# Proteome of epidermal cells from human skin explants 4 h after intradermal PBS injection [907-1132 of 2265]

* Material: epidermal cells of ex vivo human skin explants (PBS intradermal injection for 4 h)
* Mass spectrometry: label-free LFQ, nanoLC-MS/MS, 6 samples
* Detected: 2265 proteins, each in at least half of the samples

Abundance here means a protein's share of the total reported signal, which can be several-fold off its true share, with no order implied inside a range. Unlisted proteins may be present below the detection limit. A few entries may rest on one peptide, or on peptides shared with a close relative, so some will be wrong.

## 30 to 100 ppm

| gene | protein |
| --- | --- |
| ACBD5/ACBD4 | Acyl-CoA-binding domain-containing protein 5 |
| ACOX1 | Peroxisomal acyl-coenzyme A oxidase 1 |
| ADSS2 | Adenylosuccinate synthetase isozyme 2 |
| AHCYL2 | Adenosylhomocysteinase 3 |
| AK3 | GTP:AMP phosphotransferase AK3, mitochondrial |
| AKT1S1 | Proline-rich AKT1 substrate 1 |
| ALOX12B | Arachidonate 12-lipoxygenase, 12R-type |
| AMY2B/AMY2A | Alpha-amylase 2B |
| AP1M2 | AP-1 complex subunit mu-2 |
| AP1S1 | AP-1 complex subunit sigma-1A |
| APOA1 | Apolipoprotein A-I |
| ARCN1 | Coatomer subunit delta |
| ARHGEF12 | Rho guanine nucleotide exchange factor 12 |
| ATAD3A/ATAD3B/ATAD3C | ATPase family AAA domain-containing protein 3A |
| ATP5MF | ATP synthase F(0) complex subunit f, mitochondrial |
| ATP6V1F | V-type proton ATPase subunit F |
| BCL2L13 | Bcl-2-like protein 13 |
| BCLAF1 | Bcl-2-associated transcription factor 1 |
| BNIPL | Bcl-2/adenovirus E1B 19 kDa-interacting protein 2-like protein |
| BOD1L1 | Biorientation of chromosomes in cell division protein 1-like 1 |
| C8orf82 | UPF0598 protein C8orf82 |
| CAPNS1 | Calpain small subunit 1 |
| CBX3/CBX5 | Chromobox protein homolog 3 |
| CD109 | CD109 antigen |
| CDCP1 | CUB domain-containing protein 1 |
| CDH13 | Cadherin-13 |
| CHP1 | Calcineurin B homologous protein 1 |
| CLCA4 | Calcium-activated chloride channel regulator 4 |
| CLTB | Clathrin light chain B |
| COL17A1 | Collagen alpha-1(XVII) chain |
| COPE | Coatomer subunit epsilon |
| CPNE1 | Copine-1 |
| CPPED1 | Serine/threonine-protein phosphatase CPPED1 |
| CPSF1 | Cleavage and polyadenylation specificity factor subunit 1 |
| CPSF6 | Cleavage and polyadenylation specificity factor subunit 6 |
| CRKL | Crk-like protein |
| CSTF1 | Cleavage stimulation factor subunit 1 |
| CTBP1 | C-terminal-binding protein 1 |
| CTDP1 | RNA polymerase II subunit A C-terminal domain phosphatase |
| CTSB | Cathepsin B |
| CUL3 | Cullin-3 |
| CYCS | Cytochrome c |
| CYRIB/CYRIA | CYFIP-related Rac1 interactor B |
| CYTH1/CYTH2/CYTH3 | Cytohesin-1 |
| DDX21 | Nucleolar RNA helicase 2 |
| DDX5 | Probable ATP-dependent RNA helicase DDX5 |
| DECR1 | 2,4-dienoyl-CoA reductase [(3E)-enoyl-CoA-producing], mitochondrial |
| DNAJB11 | DnaJ homolog subfamily B member 11 |
| DNM1L | Dynamin-1-like protein |
| DPP3 | Dipeptidyl peptidase 3 |
| DPYSL2/CRMP1 | Dihydropyrimidinase-related protein 2 |
| DYNC1I2 | Cytoplasmic dynein 1 intermediate chain 2 |
| DYNLRB1/DYNLRB2 | Dynein light chain roadblock-type 1 |
| ECHS1 | Enoyl-CoA hydratase, mitochondrial |
| ECI1 | Enoyl-CoA delta isomerase 1, mitochondrial |
| EDC4 | Enhancer of mRNA-decapping protein 4 |
| EIF2B4 | Translation initiation factor eIF2B subunit delta |
| EIF3J | Eukaryotic translation initiation factor 3 subunit J |
| EIF3M | Eukaryotic translation initiation factor 3 subunit M |
| ELF1 | ETS-related transcription factor Elf-1 |
| EMC1 | ER membrane protein complex subunit 1 |
| ERMP1 | Endoplasmic reticulum metallopeptidase 1 |
| EXOSC5 | Exosome complex component RRP46 |
| EXOSC7 | Exosome complex component RRP42 |
| FAF1 | FAS-associated factor 1 |
| FARSB | Phenylalanine--tRNA ligase beta subunit |
| FBXO2 | F-box only protein 2 |
| FIP1L1 | Pre-mRNA 3'-end-processing factor FIP1 |
| FUS | RNA-binding protein FUS |
| FYCO1 | FYVE and coiled-coil domain-containing protein 1 |
| G6PD | Glucose-6-phosphate 1-dehydrogenase |
| GABPA | GA-binding protein alpha chain |
| GALK1 | Galactokinase |
| GET3 | ATPase GET3 |
| GFUS | GDP-L-fucose synthase |
| GNG12 | Guanine nucleotide-binding protein G(I)/G(S)/G(O) subunit gamma-12 |
| GNS | N-acetylglucosamine-6-sulfatase |
| GPI | Glucose-6-phosphate isomerase |
| GPT | Alanine aminotransferase 1 |
| GSTK1 | Glutathione S-transferase kappa 1 |
| GSTM3 | Glutathione S-transferase Mu 3 |
| GTF2F1 | General transcription factor IIF subunit 1 |
| GUSB | Beta-glucuronidase |
| GYG1 | Glycogenin-1 |
| HADHA | Trifunctional enzyme subunit alpha, mitochondrial |
| HCFC1 | Host cell factor 1 |
| HDHD5 | Haloacid dehalogenase-like hydrolase domain-containing 5 |
| HGFAC | Hepatocyte growth factor activator serine protease |
| HMGB2 | High mobility group protein B2 |
| HMGCS1 | Hydroxymethylglutaryl-CoA synthase, cytoplasmic |
| HNRNPH3 | Heterogeneous nuclear ribonucleoprotein H3 |
| HS1BP3 | HCLS1-binding protein 3 |
| HSF1 | Heat shock factor protein 1 |
| HSPBP1 | Hsp70-binding protein 1 |
| IBA57 | Iron-sulfur cluster assembly factor IBA57, mitochondrial |
| IMPA2 | Inositol monophosphatase 2 |
| IRGQ | Immunity-related GTPase family Q protein |
| ITGAV | Integrin alpha-V |
| KPNA4 | Importin subunit alpha-3 |
| LARS1 | Leucine--tRNA ligase, cytoplasmic |
| LRRC59 | Leucine-rich repeat-containing protein 59 |
| LSM1 | U6 snRNA-associated Sm-like protein LSm1 |
| MACROH2A1/MACROH2A2 | Core histone macro-H2A.1 |
| MARS1 | Methionine--tRNA ligase, cytoplasmic |
| MCCC2 | Methylcrotonoyl-CoA carboxylase beta chain, mitochondrial |
| MDH1 | Malate dehydrogenase, cytoplasmic |
| MYG1 | MYG1 exonuclease |
| MYO1C | Unconventional myosin-Ic |
| NAA15/NAA16 | N-alpha-acetyltransferase 15, NatA auxiliary subunit |
| NDE1 | Nuclear distribution protein nudE homolog 1 |
| NDRG2 | Protein NDRG2 |
| NDUFB9 | NADH dehydrogenase [ubiquinone] 1 beta subcomplex subunit 9 |
| NDUFV1 | NADH dehydrogenase [ubiquinone] flavoprotein 1, mitochondrial |
| NELFE | Negative elongation factor E |
| NIT1 | Deaminated glutathione amidase |
| NME3 | Nucleoside diphosphate kinase 3 |
| NOMO1/NOMO3/NOMO2 | BOS complex subunit NOMO1 |
| NSDHL | Sterol-4-alpha-carboxylate 3-dehydrogenase, decarboxylating |
| NSF | Vesicle-fusing ATPase |
| NSUN2 | RNA cytosine C(5)-methyltransferase NSUN2 |
| NUDT21 | Cleavage and polyadenylation specificity factor subunit 5 |
| NUP62 | Nuclear pore glycoprotein p62 |
| NUP93 | Nuclear pore complex protein Nup93 |
| OPLAH | 5-oxoprolinase |
| ORM1 | Alpha-1-acid glycoprotein 1 |
| OSBP/OSBP2 | Oxysterol-binding protein 1 |
| PAFAH1B3 | Platelet-activating factor acetylhydrolase IB subunit alpha1 |
| PAICS | Bifunctional phosphoribosylaminoimidazole carboxylase/phosphoribosylaminoimidazole succinocarboxamide synthetase |
| PBXIP1 | Pre-B-cell leukemia transcription factor-interacting protein 1 |
| PCBD1 | Pterin-4-alpha-carbinolamine dehydratase |
| PCBP2 | Poly(rC)-binding protein 2 |
| PCM1 | Pericentriolar material 1 protein |
| PCNX3 | Pecanex-like protein 3 |
| PDHB | Pyruvate dehydrogenase E1 component subunit beta, mitochondrial |
| PDLIM4 | PDZ and LIM domain protein 4 |
| PDLIM5 | PDZ and LIM domain protein 5 |
| PEA15 | Astrocytic phosphoprotein PEA-15 |
| PEPD | Xaa-Pro dipeptidase |
| PHYHD1 | Phytanoyl-CoA dioxygenase domain-containing protein 1 |
| PLXNB2 | Plexin-B2 |
| POLDIP2 | Polymerase delta-interacting protein 2 |
| PPIB | Peptidyl-prolyl cis-trans isomerase B |
| PPP1CA/PPP1CC | Serine/threonine-protein phosphatase PP1-alpha catalytic subunit |
| PPP2R2A/PPP2R2C/PPP2R2D | Serine/threonine-protein phosphatase 2A 55 kDa regulatory subunit B alpha isoform |
| PSMB9 | Proteasome subunit beta type-9 |
| PSMD12 | 26S proteasome non-ATPase regulatory subunit 12 |
| PSMD4 | 26S proteasome non-ATPase regulatory subunit 4 |
| PSMF1 | Proteasome inhibitor PI31 subunit |
| PTGES2 | Prostaglandin E synthase 2 |
| PTPA | Serine/threonine-protein phosphatase 2A activator |
| PTPN1 | Tyrosine-protein phosphatase non-receptor type 1 |
| PUF60 | Poly(U)-binding-splicing factor PUF60 |
| RAB5B | Ras-related protein Rab-5B |
| RAB5C | Ras-related protein Rab-5C |
| RABL6 | Rab-like protein 6 |
| RBBP4/RBBP7 | Histone-binding protein RBBP4 |
| RBM10 | RNA-binding protein 10 |
| RBM14 | RNA-binding protein 14 |
| RBM39 | RNA-binding protein 39 |
| RCN3 | Reticulocalbin-3 |
| RNPS1 | RNA-binding protein with serine-rich domain 1 |
| RPL18 | Large ribosomal subunit protein eL18 |
| RPL24 | Large ribosomal subunit protein eL24 |
| RPL9 | Large ribosomal subunit protein uL6 |
| RPLP1 | Large ribosomal subunit protein P1 |
| RPRD1B | Regulation of nuclear pre-mRNA domain-containing protein 1B |
| RPS18 | Small ribosomal subunit protein uS13 |
| RPS19 | Small ribosomal subunit protein eS19 |
| RPS21 | Small ribosomal subunit protein eS21 |
| RTCB | RNA-splicing ligase RtcB homolog |
| RTRAF | RNA transcription, translation and transport factor protein |
| SACM1L | Phosphatidylinositol-3-phosphatase SAC1 |
| SARS2 | Serine--tRNA ligase, mitochondrial |
| SCAMP3 | Secretory carrier-associated membrane protein 3 |
| SEC23A | Protein transport protein Sec23A |
| SEC63 | Translocation protein SEC63 homolog |
| SELENBP1 | Methanethiol oxidase |
| SEPTIN9 | Septin-9 |
| SERPINA1 | Alpha-1-antitrypsin |
| SERPINB8 | Serpin B8 |
| SF3A3 | Splicing factor 3A subunit 3 |
| SH3BGRL | Adapter SH3BGRL |
| SLC25A10 | Mitochondrial dicarboxylate carrier |
| SLC25A13 | Electrogenic aspartate/glutamate antiporter SLC25A13, mitochondrial |
| SLC27A4 | Long-chain fatty acid transport protein 4 |
| SMU1 | WD40 repeat-containing protein SMU1 |
| SNAPIN | SNARE-associated protein Snapin |
| SON | Protein SON |
| SOWAHC | Ankyrin repeat domain-containing protein SOWAHC |
| SRA1 | Steroid receptor RNA activator 1 |
| SRSF9 | Serine/arginine-rich splicing factor 9 |
| STAT3 | Signal transducer and activator of transcription 3 |
| STAT6 | Signal transducer and activator of transcription 6 |
| STT3A | Dolichyl-diphosphooligosaccharide--protein glycosyltransferase subunit STT3A |
| STT3B | Dolichyl-diphosphooligosaccharide--protein glycosyltransferase subunit STT3B |
| STUB1 | E3 ubiquitin-protein ligase CHIP |
| SUN1 | SUN domain-containing protein 1 |
| SUPT5H | Transcription elongation factor SPT5 |
| SYNE2 | Nesprin-2 |
| TAP1 | Antigen peptide transporter 1 |
| TAPBP | Tapasin |
| TBC1D9B/TBC1D9 | TBC1 domain family member 9B |
| TFG | Protein TFG |
| TIMM8B | Mitochondrial import inner membrane translocase subunit Tim8 B |
| TJP1 | Tight junction protein 1 |
| TMED9 | Transmembrane emp24 domain-containing protein 9 |
| TNPO2 | Transportin-2 |
| TPRG1 | Tumor protein p63-regulated gene 1 protein |
| TRA2B | Transformer-2 protein homolog beta |
| TSNAX | Translin-associated protein X |
| TSSC4 | U5 small nuclear ribonucleoprotein TSSC4 |
| TST | Thiosulfate sulfurtransferase |
| UBE2N/UBE2NL | Ubiquitin-conjugating enzyme E2 N |
| UBE2V1/UBE2V2 | Ubiquitin-conjugating enzyme E2 variant 1 |
| UCHL3 | Ubiquitin carboxyl-terminal hydrolase isozyme L3 |
| UFD1 | Ubiquitin recognition factor in ER-associated degradation protein 1 |
| UFL1 | E3 UFM1-protein ligase 1 |
| USP10 | Ubiquitin carboxyl-terminal hydrolase 10 |
| UTRN | Utrophin |
| VWA5A | von Willebrand factor A domain-containing protein 5A |
| WASHC2A | WASH complex subunit 2A |
| WBP11 | WW domain-binding protein 11 |
| XPO7 | Exportin-7 |
| YWHAQ | 14-3-3 protein theta |
| ZC3H18 | Zinc finger CCCH domain-containing protein 18 |
| ZNRD2 | Protein ZNRD2 |